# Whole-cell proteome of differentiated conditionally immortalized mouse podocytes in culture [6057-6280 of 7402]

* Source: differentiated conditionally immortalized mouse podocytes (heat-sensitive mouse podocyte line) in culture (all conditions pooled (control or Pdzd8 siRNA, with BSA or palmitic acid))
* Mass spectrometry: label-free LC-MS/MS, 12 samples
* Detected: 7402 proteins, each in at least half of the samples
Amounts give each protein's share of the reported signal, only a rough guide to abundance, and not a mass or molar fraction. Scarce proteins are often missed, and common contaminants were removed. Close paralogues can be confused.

Symbol	Protein name	Amount (ppm)	Seen in
Mterf2	Transcription termination factor 2, mitochondrial	2.3	12/12
Atf6	Cyclic AMP-dependent transcription factor ATF-6 alpha	2.3	12/12
Kazn	Kazrin	2.3	12/12
Sh2b3	SH2B adapter protein 3	2.3	12/12
Elovl5	Very long chain fatty acid elongase 5	2.3	12/12
Dusp12	Dual specificity protein phosphatase 12	2.3	12/12
Fbh1	F-box DNA helicase 1	2.3	12/12
Jmy	Junction-mediating and -regulatory protein	2.3	12/12
Bmal1	Basic helix-loop-helix ARNT-like protein 1	2.3	12/12
Rab28	Ras-related protein Rab-28	2.3	12/12
Tmem62	Transmembrane protein 62	2.3	12/12
Polr2j	DNA-directed RNA polymerase II subunit RPB11	2.3	12/12
Pex2	Peroxisome biogenesis factor 2	2.3	12/12
Phkg2	Phosphorylase b kinase gamma catalytic chain, liver/testis isoform	2.3	12/12
Cdk12	Cyclin-dependent kinase 12	2.3	12/12
Ptges3l	Putative protein PTGES3L	2.2	12/12
Pnpla2	Patatin-like phospholipase domain-containing protein 2	2.2	12/12
Sgf29	SAGA-associated factor 29	2.2	12/12
Maip1	m-AAA protease-interacting protein 1, mitochondrial	2.2	12/12
Tsr3	18S rRNA aminocarboxypropyltransferase	2.2	12/12
Tgoln1	Trans-Golgi network integral membrane protein 1	2.2	12/12
Taf9	Transcription initiation factor TFIID subunit 9	2.2	12/12
Cntrob	Centrobin	2.2	12/12
Abhd2	Monoacylglycerol lipase ABHD2	2.2	12/12
Il18	Interleukin-18	2.2	11/12
Clk3	Dual specificity protein kinase CLK3	2.2	12/12
Myh11	Myosin-11	2.2	12/12
Cyp4f17	Cytochrome P450, family 4, subfamily f, polypeptide 17	2.2	12/12
Slc25a30	Kidney mitochondrial carrier protein 1	2.2	12/12
Bbs2	BBSome complex member BBS2	2.2	12/12
Ankh	Mineralization regulator ANKH	2.2	12/12
Glcci1	Glucocorticoid-induced transcript 1 protein	2.2	12/12
Uxt	Protein UXT	2.2	12/12
Tmco3	Transmembrane and coiled-coil domain-containing protein 3	2.2	12/12
Spryd7	SPRY domain-containing protein 7	2.2	12/12
Nudt1	Oxidized purine nucleoside triphosphate hydrolase	2.2	12/12
Zcrb1	Zinc finger CCHC-type and RNA-binding motif-containing protein 1	2.2	12/12
Fam13b	Protein FAM13B	2.2	12/12
Tbc1d32	Protein broad-minded	2.2	11/12
Tmem135	Transmembrane protein 135	2.2	12/12
Lsm8	U6 snRNA-associated Sm-like protein LSm8	2.2	12/12
Hps6	BLOC-2 complex member HPS6	2.2	12/12
Ncoa3	Nuclear receptor coactivator 3	2.2	11/12
Amn1	Protein AMN1 homolog	2.2	12/12
Snrpd1	Small nuclear ribonucleoprotein Sm D1	2.2	12/12
Hbegf	Proheparin-binding EGF-like growth factor	2.2	12/12
Nop14	Nucleolar protein 14	2.2	12/12
Arl14ep	ARL14 effector protein	2.2	12/12
Znf787	Zinc finger protein 787	2.2	12/12
Oaz2	Ornithine decarboxylase antizyme 2	2.2	12/12
Crbn	Protein cereblon	2.1	12/12
Kat2b	Histone acetyltransferase KAT2B	2.1	12/12
LRWD1	Leucine-rich repeat and WD repeat-containing protein 1	2.1	12/12
Tnfrsf1b	Tumor necrosis factor receptor superfamily member 1B	2.1	12/12
Mrps11	Small ribosomal subunit protein uS11m	2.1	12/12
Rpl10	Large ribosomal subunit protein uL16	2.1	12/12
Purg	Purine-rich element-binding protein gamma	2.1	12/12
Dgcr2	Integral membrane protein DGCR2/IDD	2.1	12/12
Klhl25	Kelch-like protein 25	2.1	12/12
Relb	Transcription factor RelB	2.1	12/12
Trit1	tRNA dimethylallyltransferase	2.1	12/12
Mvd	Diphosphomevalonate decarboxylase	2.1	12/12
Mmp2	72 kDa type IV collagenase	2.1	12/12
Lig4	DNA ligase 4	2.1	12/12
Cetn2	Centrin-2	2.1	12/12
Fbxl17	F-box/LRR-repeat protein 17	2.1	12/12
Rbm43	RNA-binding protein 43	2.1	12/12
Nsmce1	Non-structural maintenance of chromosomes element 1 homolog	2.1	12/12
Flvcr1	Choline/ethanolamine transporter FLVCR1	2.1	12/12
Tmub1	Transmembrane and ubiquitin-like domain-containing protein 1	2.1	12/12
Ubl7	Ubiquitin-like protein 7	2.1	11/12
Pigo	GPI ethanolamine phosphate transferase 3, catalytic subunit	2.1	12/12
Spryd3	SPRY domain containing 3	2.1	11/12
Snip1	Smad nuclear-interacting protein 1	2.1	11/12
Fhip2b	FHF complex subunit HOOK-interacting protein 2B	2.1	12/12
Ap5m1	AP-5 complex subunit mu-1	2.1	12/12
Slc38a9	Neutral amino acid transporter 9	2.1	12/12
Herpud2	Homocysteine-responsive endoplasmic reticulum-resident ubiquitin-like domain member 2 protein	2.1	12/12
Ambra1	Activating molecule in BECN1-regulated autophagy protein 1	2.1	12/12
Cd276	CD276 antigen	2.1	12/12
Mrpl48	Large ribosomal subunit protein mL48	2.1	12/12
Reln	Reelin	2.1	10/12
Mterf4	Transcription termination factor 4, mitochondrial	2.1	11/12
Fam43a	Protein FAM43A	2.1	11/12
Dgke	Diacylglycerol kinase epsilon	2.1	12/12
Tnfaip2	Tumor necrosis factor alpha-induced protein 2	2.1	12/12
Igfals	Insulin-like growth factor-binding protein complex acid labile subunit	2.1	12/12
Cep85	Centrosomal protein of 85 kDa	2.1	12/12
Tmem41a	Transmembrane protein 41A	2	12/12
Ikbke	Inhibitor of nuclear factor kappa-B kinase subunit epsilon	2	12/12
Tbc1d22b	TBC1 domain family, member 22B	2	12/12
Tfb1m	Dimethyladenosine transferase 1, mitochondrial	2	12/12
Dgkh	Diacylglycerol kinase eta	2	12/12
Arnt2	Aryl hydrocarbon receptor nuclear translocator 2	2	12/12
Exosc7	Exosome complex exonuclease RRP42	2	12/12
Ppfia3	Liprin-alpha-3	2	12/12
Rnft1	E3 ubiquitin-protein ligase RNFT1	2	12/12
Cep192	Centrosomal protein 192	2	12/12
Pfkfb3	6-phosphofructo-2-kinase/fructose-2, 6-biphosphatase 3 splice variant 3	2	11/12
Tpd52l1	Tumor protein D53	2	12/12
Micu3	Calcium uptake protein 3, mitochondrial	2	12/12
Nr2c2	Nuclear receptor subfamily 2 group C member 2	2	12/12
Rsbn1	Lysine-specific demethylase 9	2	12/12
Ercc1	DNA excision repair protein ERCC-1	2	12/12
Znhit2	Zinc finger HIT domain-containing protein 2	2	12/12
Mblac2	Acyl-coenzyme A thioesterase MBLAC2	2	12/12
Kptn	KICSTOR complex protein kaptin	2	12/12
Gid4	Glucose-induced degradation protein 4 homolog	2	12/12
Tmem248	Transmembrane protein 248	2	12/12
Phf20l1	PHD finger protein 20-like protein 1	2	12/12
Nfkbia	NF-kappa-B inhibitor alpha	2	12/12
Rspry1	RING finger and SPRY domain-containing protein 1	2	12/12
Rnf216	E3 ubiquitin-protein ligase RNF216	2	12/12
Tnxb	Tenascin XB	2	12/12
Prorsd1	Prolyl-tRNA synthetase associated domain-containing protein 1	2	12/12
Junb	Transcription factor JunB	2	12/12
Slc25a23	Mitochondrial adenyl nucleotide antiporter SLC25A23	2	12/12
Mettl6	tRNA N(3)-cytidine methyltransferase METTL6	2	11/12
Lsm2	U6 snRNA-associated Sm-like protein LSm2	2	12/12
Ppp1r16a	Protein phosphatase 1 regulatory subunit 16A	2	12/12
Ngrn	Neugrin	2	11/12
Col1a1	Collagen alpha-1(I) chain	2	12/12
Dcaf10	DDB1- and CUL4-associated factor 10	2	12/12
Gmeb2	Glucocorticoid modulatory element-binding protein 2	2	12/12
Slc25a45	Solute carrier family 25 member 45	2	12/12
Dip2a	Disco-interacting protein 2 homolog A	2	12/12
Tmem177	Transmembrane protein 177	2	12/12
Zeb1	Zinc finger E-box-binding homeobox 1	2	12/12
Ccdc137	Coiled-coil domain-containing protein 137	2	10/12
Bnc2	Zinc finger protein basonuclin-2	1.9	12/12
Znf318	Zinc finger protein 318	1.9	12/12
Ankrd27	Ankyrin repeat domain-containing protein 27	1.9	12/12
Rab8a	Ras-related protein Rab-8A	1.9	12/12
Zdhhc8	Palmitoyltransferase ZDHHC8	1.9	12/12
Slc35a1	CMP-sialic acid transporter	1.9	12/12
Entpd4	Ectonucleoside triphosphate diphosphohydrolase 4	1.9	9/12
Chd1l	Chromodomain-helicase-DNA-binding protein 1-like	1.9	12/12
Mtco1	Cytochrome c oxidase subunit 1	1.9	12/12
Acss2	Acetyl-coenzyme A synthetase, cytoplasmic	1.9	12/12
Sp6	Transcription factor Sp6	1.9	12/12
Inhba	Inhibin beta A chain	1.9	12/12
Atg9b	Autophagy-related protein 9B	1.9	12/12
Ndufa13	NADH dehydrogenase [ubiquinone] 1 alpha subcomplex subunit 13	1.9	12/12
Lrrc20	Leucine-rich repeat-containing protein 20	1.9	11/12
Taf1	Transcription initiation factor TFIID subunit 1	1.9	12/12
Rassf5	Ras association domain-containing protein 5	1.9	12/12
Timm8a1	Mitochondrial import inner membrane translocase subunit Tim8 A	1.9	11/12
Prkd1	Serine/threonine-protein kinase D1	1.9	12/12
Plekhb2	Pleckstrin homology domain-containing family B member 2	1.9	10/12
Traf5	TNF receptor-associated factor 5	1.9	12/12
Lgalsl	Galectin-related protein	1.9	12/12
Cbx4	E3 SUMO-protein ligase CBX4	1.9	12/12
Iqsec2	IQ motif and SEC7 domain-containing protein 2	1.9	12/12
Inpp5k	Inositol polyphosphate 5-phosphatase K	1.9	12/12
Srsf11	Serine and arginine-rich splicing factor 11	1.9	12/12
Klf3	Krueppel-like factor 3	1.9	9/12
Tnrc6c	Trinucleotide repeat-containing gene 6C protein	1.9	12/12
Nfrkb	Nuclear factor related to kappa-B-binding protein	1.9	12/12
Mb21d2	Nucleotidyltransferase MB21D2	1.9	12/12
Crebrf	CREB3 regulatory factor	1.9	12/12
Upf3a	UPF3 regulator of nonsense transcripts homolog A (Yeast)	1.9	12/12
Mief1	Mitochondrial dynamics protein MID51	1.9	12/12
Eva1c	Protein eva-1 homolog C	1.9	12/12
Mau2	MAU2 chromatid cohesion factor homolog	1.9	12/12
Rnf41	E3 ubiquitin-protein ligase NRDP1	1.9	12/12
Gpatch8	G patch domain-containing protein 8	1.9	12/12
Tnfrsf18	Tumor necrosis factor receptor superfamily member 18	1.9	12/12
Ncoa4	Nuclear receptor coactivator 4	1.9	12/12
Dock11	Dedicator of cytokinesis protein 11	1.9	12/12
Tdp2	Tyrosyl-DNA phosphodiesterase 2	1.9	12/12
Smad1	Mothers against decapentaplegic homolog 1	1.9	12/12
Abcb6	ATP-binding cassette sub-family B member 6	1.9	12/12
Zdhhc17	Palmitoyltransferase ZDHHC17	1.9	12/12
Ift57	Intraflagellar transport protein 57 homolog	1.9	12/12
Arl6ip6	ADP-ribosylation factor-like protein 6-interacting protein 6	1.9	11/12
Nfyc	Nuclear transcription factor Y subunit gamma	1.9	12/12
Susd4	Sushi domain-containing protein 4	1.9	12/12
Mrpl16	Large ribosomal subunit protein uL16m	1.9	12/12
F8a1	40-kDa huntingtin-associated protein	1.9	12/12
Prcc	Papillary Renal Cell carcinoma (Translocation-associated)	1.9	12/12
Cyth3	Cytohesin-3	1.9	12/12
Mppe1	Metallophosphoesterase 1	1.9	11/12
Scaf1	Splicing factor, arginine/serine-rich 19	1.9	12/12
Selenos	Selenoprotein S	1.9	12/12
Pold3	DNA polymerase delta subunit 3	1.9	12/12
Arl6ip4	ADP-ribosylation factor-like protein 6-interacting protein 4	1.9	12/12
Myl4	Myosin light chain 4	1.9	12/12
Psmg3	Proteasome assembly chaperone 3	1.9	12/12
Nrde2	Nuclear exosome regulator NRDE2	1.9	12/12
Peg10	Retrotransposon-derived protein PEG10	1.8	12/12
Fhl4	Four and a half LIM domains 4	1.8	12/12
Asb3	Ankyrin repeat and SOCS box protein 3	1.8	10/12
Gtf2h3	General transcription factor IIH subunit 3	1.8	12/12
Zbtb44	Zinc finger and BTB domain-containing protein 44	1.8	12/12
Klhdc8a	Kelch domain-containing protein 8A	1.8	12/12
Tgfbi	Transforming growth factor-beta-induced protein ig-h3	1.8	12/12
Ints15	Integrator complex subunit 15	1.8	12/12
Hdac10	Polyamine deacetylase HDAC10	1.8	12/12
Ubtd2	Ubiquitin domain-containing protein 2	1.8	12/12
Fbxw5	F-box/WD repeat-containing protein 5	1.8	12/12
Wtip	Wilms tumor protein 1-interacting protein	1.8	12/12
Eapp	E2F-associated phosphoprotein	1.8	12/12
Cyp4b1	Cytochrome P450 4B1	1.8	12/12
Coil	Coilin	1.8	12/12
Mthfd2	Bifunctional methylenetetrahydrofolate dehydrogenase/cyclohydrolase, mitochondrial	1.8	12/12
Paxip1	PAX-interacting protein 1	1.8	12/12
Dph1	2-(3-amino-3-carboxypropyl)histidine synthase subunit 1	1.8	12/12
Heca	Hdc homolog, cell cycle regulator	1.8	12/12
Aspn	Asporin	1.8	12/12
Smc4	Structural maintenance of chromosomes protein 4	1.8	12/12
Usb1	U6 snRNA phosphodiesterase 1	1.8	12/12
Cox7a2l	Cytochrome c oxidase subunit 7A2-like, mitochondrial	1.8	11/12
Q9D9H8	Mitochondrial protein C2orf69 homolog	1.8	12/12
Agpat2	1-acyl-sn-glycerol-3-phosphate acyltransferase beta	1.8	12/12
Ccnc	Cyclin-C	1.8	12/12
Pdf	Peptide deformylase, mitochondrial	1.8	12/12
Acvr1	Activin receptor type-1	1.8	11/12
Ntng2	Netrin-G2	1.8	12/12
Oma1	Metalloendopeptidase OMA1, mitochondrial	1.8	12/12
Bach1	Transcription regulator protein BACH1	1.8	12/12
B3galnt1	UDP-GalNAc:beta-1,3-N-acetylgalactosaminyltransferase 1	1.8	12/12
Alg12	Dol-P-Man:Man(7)GlcNAc(2)-PP-Dol alpha-1,6-mannosyltransferase	1.8	12/12
Alg8	Dolichyl pyrophosphate Glc1Man9GlcNAc2 alpha-1,3-glucosyltransferase	1.8	11/12
Vti1b	Vesicle transport through interaction with t-SNAREs homolog 1B	1.8	11/12